**YJR142W (Uncharacterized protein YJR142W), Saccharomyces cerevisiae**

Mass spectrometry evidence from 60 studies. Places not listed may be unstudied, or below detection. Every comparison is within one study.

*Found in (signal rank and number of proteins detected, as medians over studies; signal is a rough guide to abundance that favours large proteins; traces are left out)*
cultured cells | #1600 of 3500 (56 studies, middle half 1300 to 1900)
meiotic cells | #1600 of 2600 (1 study)

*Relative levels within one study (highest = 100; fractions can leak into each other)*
fractions of cultured cells: 50 kDa filter retentate 100, 100 kDa filter retentate 85, 30 kDa filter retentate 20

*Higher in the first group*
wild-type Saccharomyces cerevisiae cells grown in SCD medium; tunicamycin (4 h) vs untreated: 2.2x (n=4)
wild-type Saccharomyces cerevisiae cells grown in SCD medium; rpn4 deletion vs wild type, both untreated: 1.5x (n=4)
wild-type Saccharomyces cerevisiae cells grown in SCD medium; tunicamycin (4 h) vs untreated, in rpn4 deletion cells: 1.5x (n=4)
clarified lysate of Saccharomyces cerevisiae BY4742 cells from log-phase culture; desiccated and rehydrated soluble fraction vs total lysate: 1.9x (n=3)
whole-cell homogenate of Saccharomyces cerevisiae (strain SSY122) cells grown in SCD medium; 8 mM DTT (2 h) vs untreated: 1.9x (n=3)
whole-cell homogenate of Saccharomyces cerevisiae (strain SSY122) cells grown in SCD medium; 2 ug/ml tunicamycin (3 h) vs untreated: 1.7x (n=3)
haploid Saccharomyces cerevisiae cells grown in SCD medium; prior heat shock vs no heat shock, 1 h glucose starvation: 2.2x (n=4)
haploid Saccharomyces cerevisiae cells grown in SCD medium; prior heat shock vs no heat shock, 1 h glucose starvation with antimycin A: 1.7x (n=4)

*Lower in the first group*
Saccharomyces cerevisiae chemostat cultures at dilution rate 0.2 per hour; nitrogen limitation (C/N 30) vs carbon limitation: 1.3x (n=2)

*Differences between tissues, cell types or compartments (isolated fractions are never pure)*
Saccharomyces cerevisiae cells expressing Elo3 bait grown in SCD complete medium; Elo3-isolated ER membranes vs whole cell lysate: 3.5x lower (n=3)
Saccharomyces cerevisiae cells expressing Rtn1 bait grown in SCD complete medium; Rtn1-isolated ER membranes vs whole cell lysate: 4.8x lower (n=3)